Title: ZK795.3 (Brix domain-containing protein ZK795.3), Caenorhabditis elegans [O62518]

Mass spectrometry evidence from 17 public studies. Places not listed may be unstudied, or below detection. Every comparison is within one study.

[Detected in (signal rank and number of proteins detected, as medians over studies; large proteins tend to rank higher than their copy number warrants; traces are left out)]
- gonad  rank 790 of 2500 (1 study)
- young adult  rank 1400 of 5200 (2 studies, 1300 to 1500)
- whole animal  rank 1800 of 5500 (2 studies, 1700 to 1900)
- whole body  rank 2100 of 5200 (5 studies, 1400 to 2800)
- L4 larva  rank 2300 of 6000 (1 study)
- whole organism  rank 2300 of 4500 (5 studies, 1600 to 2700)
- gravid adult  rank 2000 of 3400 (1 study)

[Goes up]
- tif-1A RNAi vs control RNAi at adult day 12, in whole adult Caenorhabditis elegans worms fed E. coli HT115: 1.5-fold (n=5)
- ncl-1 RNAi vs control RNAi at adult day 6, in whole adult Caenorhabditis elegans worms fed E. coli HT115: 1.8-fold (n=5)
- ncl-1 RNAi vs control RNAi at adult day 12, in whole adult Caenorhabditis elegans worms fed E. coli HT115: 3.7-fold (n=5)

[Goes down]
- day 6 vs day 0, wild type, in insoluble protein aggregates from Caenorhabditis elegans: 1.8-fold (n=3)
- adult day 12 vs adult day 2, both control RNAi, in whole adult Caenorhabditis elegans worms fed E. coli HT115: 3.7-fold (n=5)
- cisplatin (300 ug/ml, 6 h) vs untreated, in 1-day-old adult Caenorhabditis elegans wild-type worms: 1.3-fold (n=4)

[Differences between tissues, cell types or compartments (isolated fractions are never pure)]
- gonad vs intestine, single-worm tissue, in Caenorhabditis elegans: quantified only in gonad, 1 worm (n=6)
- gonad vs intestine, tissue pooled from five worms, in Caenorhabditis elegans: 6.6-fold higher (n=4)